## Tox4 (TOX high mobility group box family member 4) in Mus musculus

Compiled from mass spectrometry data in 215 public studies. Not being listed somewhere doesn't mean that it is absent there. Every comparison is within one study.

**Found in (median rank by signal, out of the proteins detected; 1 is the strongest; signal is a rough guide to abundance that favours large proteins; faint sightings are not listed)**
• Neuro-2a cells [rank 1800 of 6900 (3 studies, 1500 to 2100)]
• retina [rank 1900 of 7300 (3 studies, 1500 to 4500)]
• Th17 cells [rank 1800 of 6000 (1 study)]
• pluripotent stem cells [rank 2000 of 7000 (1 study)]
• intestinal crypts [rank 1600 of 4100 (1 study)]
• dentate gyrus granule cell layer [rank 1500 of 3700 (1 study)]
• blastocyst [rank 1800 of 5200 (2 studies, 1400 to 2300)]
• hepatoma cells [rank 2600 of 8600 (1 study)]
• hippocampal CA pyramidal cell layer [rank 1800 of 3800 (1 study)]
• ML-1 cells [rank 2600 of 7000 (1 study)]
• CD8+ T cells [rank 2600 of 6700 (11 studies, middle half 2200 to 3500)]
• blood progenitor cells [rank 2900 of 8300 (1 study)]
• T cells [rank 2600 of 6800 (2 studies, 2000 to 3200)]
• ovary [rank 2900 of 7900 (1 study)]
• MutuDC cells [rank 2600 of 6400 (1 study)]
• lens [rank 1800 of 3200 (1 study)]
• CD4+ T cells [rank 2800 of 7100 (6 studies, 2100 to 3200)]
• B cells [rank 2600 of 6000 (3 studies, 1500 to 3400)]
• MEF cells [rank 2400 of 5100 (1 study)]
• BMA3.1A7 cells [rank 2500 of 5500 (1 study)]
• spinal cord stem cell cultures [rank 2400 of 4900 (1 study)]
• colon epithelial cells [rank 2900 of 7300 (2 studies, 2900 to 3000)]
• neuroblastoma tumor [rank 3200 of 8200 (2 studies, 1800 to 4500)]
• mast cells [rank 2800 of 6600 (1 study)]
• pancreatic cancer organoids [rank 2500 of 5100 (1 study)]
• Ba/F3 cells [rank 2700 of 5700 (1 study)]
• immortalized bone marrow-derived macrophages [rank 2800 of 6300 (1 study)]
• hepatocytes [rank 2900 of 6600 (3 studies, 1600 to 4300)]
• lymph node T cells [rank 3000 of 7000 (1 study)]
• CGR8 cells [rank 2800 of 6000 (1 study)]
• round spermatids [rank 3100 of 7000 (1 study)]
• pancreatic cancer cells [rank 3100 of 7100 (1 study)]
• lung tumor [rank 2500 of 4400 (1 study)]
• intestinal epithelial cells [rank 3200 of 7300 (1 study)]
• IMG microglial cells [rank 3300 of 7700 (2 studies)]
• late 2-cell embryo [rank 2700 of 5200 (2 studies, 2400 to 3000)]
• embryo [rank 2900 of 5700 (1 study)]
• somites [rank 3300 of 7500 (1 study)]
• testis [rank 3500 of 8500 (4 studies, 2900 to 4400)]
• NIH-3T3 cells [rank 3200 of 6800 (1 study)]
• B16-F10 cells [rank 3400 of 7400 (1 study)]
• embryonic stem cells [rank 2800 of 5100 (18 studies, middle half 2400 to 3000)]
• microglia [rank 3100 of 6300 (5 studies, 2200 to 3600)]
• spermatogonia [rank 3000 of 5900 (2 studies, 2200 to 3900)]
• anterior presomitic mesoderm [rank 3400 of 7500 (1 study)]
• primary myoblasts [rank 2500 of 4100 (1 study)]
• bone marrow pro/pre-B cells [rank 2600 of 4200 (1 study)]
• J774A.1 cells [rank 3100 of 5900 (1 study)]
• pancreatic epithelial cells [rank 2900 of 5400 (1 study)]
• BV-2 cells [rank 3300 of 7100 (2 studies, 2700 to 4000)]
• mIMCD-3 cells [rank 2800 of 4700 (1 study)]
• fetal liver HSPCs [rank 2500 of 3800 (1 study)]
• posterior presomitic mesoderm [rank 3500 of 7400 (1 study)]
• intestine [rank 3600 of 7800 (2 studies, 3300 to 4000)]
• liver sinusoidal endothelial cells [rank 3300 of 6500 (1 study)]
• tenocytes [rank 3300 of 6200 (1 study)]
• iKras PDAC cells [rank 3000 of 5100 (1 study)]
• thymus [rank 3700 of 7900 (2 studies, 3500 to 3900)]
• spermatocytes [rank 3500 of 7000 (1 study)]
• neocortex [rank 3000 of 5100 (1 study)]
• head [rank 3200 of 5800 (1 study)]
• forebrain excitatory neurons [rank 2900 of 4700 (1 study)]
• embryonic fibroblasts [rank 3600 of 6800 (13 studies, middle half 3000 to 4000)]
• muscle stem cells [rank 3600 of 6900 (1 study)]
• B16 cells [rank 3200 of 5600 (1 study)]
• activated B cells [rank 3800 of 7800 (2 studies, 3700 to 4000)]
• preCFU-E bone marrow progenitors [rank 2900 of 4400 (1 study)]
• Th2 cells [rank 3700 of 7200 (2 studies, 3600 to 3800)]
• Paneth cells [rank 3000 of 4600 (1 study)]
• Paneth cells (Mus musculus with Salmonella enterica) [rank 3000 of 4600 (1 study)]
• hematopoietic progenitor cells [rank 3600 of 6600 (1 study)]
• retinal progenitor cells [rank 3100 of 4700 (1 study)]
• skin fibroblasts [rank 3300 of 5400 (1 study)]
• preMegE bone marrow progenitors [rank 2900 of 4200 (1 study)]
• spleen B cells [rank 3500 of 5900 (2 studies, 3400 to 3500)]
• small cell lung cancer cells [rank 3500 of 5700 (1 study)]
• Hoxb8 progenitor cells [rank 3200 of 4800 (1 study)]
• cortical neurons [rank 3700 of 6500 (4 studies, 2200 to 4000)]
• macrophages [rank 3400 of 5500 (2 studies, 3100 to 3700)]
• Hepa 1-6 cells [rank 3600 of 6100 (2 studies, 3000 to 4300)]
• bEnd.3 cells [rank 3500 of 5600 (1 study)]
• embryo head [rank 4000 of 7400 (1 study)]
• lung fibroblasts [rank 4000 of 7100 (1 study)]
• hippocampus [rank 3800 of 6300 (2 studies, 2900 to 4700)]
• hypothalamus [rank 4000 of 7100 (2 studies, 3300 to 4800)]
• cortical neurons (Mus musculus with West Nile virus) [rank 3400 of 4800 (1 study)]
• LM3 cells [rank 3700 of 5800 (1 study)]
• fibroblasts [rank 3900 of 6400 (2 studies, 3300 to 4500)]
• γδT17 cells [rank 3800 of 6100 (1 study)]
• liver [rank 4000 of 6800 (18 studies, middle half 3100 to 5000)]
• gastruloids [rank 3500 of 5000 (1 study)]
• cytotoxic T cells [rank 4000 of 6700 (4 studies, 3400 to 4600)]
• ileum [rank 3800 of 6100 (1 study)]
• femur [rank 3900 of 6200 (1 study)]
• NSC-34 cells [rank 4000 of 6300 (1 study)]
• glomerulus [rank 4300 of 7400 (2 studies, 3400 to 5100)]
• forearm bone [rank 4000 of 6400 (1 study)]
• astrocytes [rank 4200 of 6800 (2 studies, 3700 to 4700)]
• proximal colon [rank 3900 of 5900 (1 study)]
• AML cells [rank 3800 of 5600 (1 study)]
• hippocampal neurons [rank 4600 of 8000 (1 study)]
• distal colon [rank 4000 of 6000 (1 study)]
• bone marrow-derived macrophages [rank 4200 of 6400 (4 studies, 3000 to 4300)]
• RAW264.7 cells [rank 4100 of 6200 (1 study)]
• C2C12 cells [rank 4400 of 7200 (1 study)]
• spleen [rank 4800 of 8300 (5 studies, 3900 to 5100)]
• N9 microglia [rank 4200 of 6300 (1 study)]
• colon [rank 5000 of 8800 (3 studies, 3300 to 5700)]
• lung [rank 5100 of 9100 (3 studies, 4800 to 6200)]
• colon epithelium (Mus musculus with Citrobacter rodentium) [rank 4200 of 6300 (1 study)]
• small intestine [rank 4600 of 6900 (1 study)]
• podocytes [rank 4800 of 7400 (1 study)]
• cerebral cortex [rank 4900 of 7700 (2 studies, 4600 to 5100)]
• kidney [rank 5500 of 9400 (2 studies, 4900 to 6100)]
• large intestine [rank 5100 of 7300 (1 study)]
• MIN6 cells [rank 5500 of 8300 (1 study)]
• brain [rank 5400 of 7800 (5 studies, 4200 to 6400)]
• glomeruli [rank 6000 of 9700 (1 study)]
• kidney glomerulus [rank 5800 of 8800 (1 study)]

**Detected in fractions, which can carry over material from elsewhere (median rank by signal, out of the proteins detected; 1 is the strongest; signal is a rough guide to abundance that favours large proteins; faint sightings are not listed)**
• pluripotent stem cells, chromatin [rank 520 of 5600 (1 study)]
• embryonic stem cells, nucleus [rank 980 of 6700 (1 study)]
• embryonic stem cells, nuclear extract [rank 820 of 3800 (1 study)]
• C2C12 cells, nucleus [rank 1100 of 5800 (1 study)]
• embryonic stem cells, chromatin [rank 1200 of 5400 (2 studies, 690 to 1700)]

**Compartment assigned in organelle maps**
• nucleus, non-chromatin [E14TG2a cells]

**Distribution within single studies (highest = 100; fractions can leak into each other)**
• blastocyst 100, morula 41, 4-cell embryo 39, late 2-cell embryo 37, down to late 1-cell embryo 6
• microglia 100, BV-2 cells 27, cultured microglia 10
• fractions of neural stem cells: nucleus 100, whole 28, cytosol 11

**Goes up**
• mouse E14Tg2a embryonic stem cells; 2iL to serum/LIF for 1 day vs 2iL: 1.5× (n=3)
• immortalized mouse macrophages (wild type); LPS (6 h) vs untreated: 3× (n=3)
• immortalized mouse macrophages (wild type); LPS (24 h) vs untreated: 2.6× (n=3)
• intestinal epithelial cells isolated from the colon of mice; wild-type Citrobacter rodentium infection vs uninfected: 1.5× (n=2)
• cultured mouse keratinocytes co-cultured with dermal fibroblasts; Foxn1 overexpression vs GFP control, both in normoxia: 1.9×
• mouse oocytes and preimplantation embryos; late 2-cell embryo vs late 1-cell embryo: 6× (n=3)
• liver of male C57BL/6 mice; NPLC0393 vs no NPLC0393, both with CCl4: 1.4× (n=3)
• liver of adult male CD2F1 mice; C26 tumour-bearing cachexia vs PBS control, both vehicle-treated: 1.9× (n=4)
• sorted male germ cells from mouse testis; early diplotene vs late pachytene spermatocytes: 1.8× (n=3)
• testes of adult mice; Mov10l1 conditional knockout vs littermate control: 1.7× (n=5)

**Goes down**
• brain of C57BL/6J mice; 4 weeks vs 1 week of age: 2.1× (n=9)
• mouse EPP2 pancreatic cancer cells with doxycycline-induced Cas9; Elp3 knockout vs control, both with 50 nM rapamycin: 1.6× (n=5)
• kidney of C57BL/6J mice; 4 weeks vs 1 week of age: 1.7× (n=10)
• mouse kidney medullary (KM) cells; ethanol vs untreated, in Bbs4 knockout cells: quantified only in Bbs4 KO untreated (n=3)
• mouse oocytes and preimplantation embryos; late 1-cell embryo vs MII oocyte: 2× (n=3)
• liver of male C57BL/6 mice; CCl4 vs olive oil control: 1.7× (n=3)
• cytoplasmic fraction of livers from 3-month-old C57BL/6 mice; hepatocyte-specific Atg7 knockout vs control: 3.9×
• primary hepatocytes isolated from liver of adult male C57BL/6NTac mice and 2D-cultured vs liver of adult male C57BL/6NTac mice; 24 h 2D culture of primary hepatocytes vs whole liver: 2.6× (n=8)

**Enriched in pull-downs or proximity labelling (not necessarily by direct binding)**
• microcystin-LR bead pull-downs from mouse embryonic fibroblasts; microcystin-LR beads vs empty beads, double knockout cells: 4.2× (n=3)
• ChIP pull-downs of crosslinked chromatin from mouse liver; TRF2 ChIP vs IgG ChIP: quantified only in TRF2 ChIP (n=4)
• streptavidin pull-downs of nuclear fractions from mouse squamous cell carcinoma cells expressing FAK; Hic-5-BirA* pull-down vs BirA* empty vector pull-down: 4.5× (n=3)
• anti-PP1γ immunoprecipitation from testis of adult C57BL/6 mice; PP1γ antibody pull-down vs IgG control: quantified only in PP1γ IP (n=3)

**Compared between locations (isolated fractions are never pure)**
• Mus musculus; dorsal spinal cord vs dorsal root ganglia: quantified only in DRG (n=6)
• mouse neural stem cells; nucleus vs whole cell input: 3.6× higher (n=4)
• mouse neural stem cells; nucleus vs cytosol: 9.4× higher (n=4)

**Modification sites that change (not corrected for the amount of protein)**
• S178 phosphorylation (Q8BU11): liver of mice; long-acting glucagon analogue vs vehicle, chow diet: 3.3× higher (n=4)
• S182 phosphorylation (Q8BU11): mouse 3T3-L1 adipocytes differentiated in culture; LY2090314 (100 nM, 20 min) vs DMSO: 2.8× higher (n=4)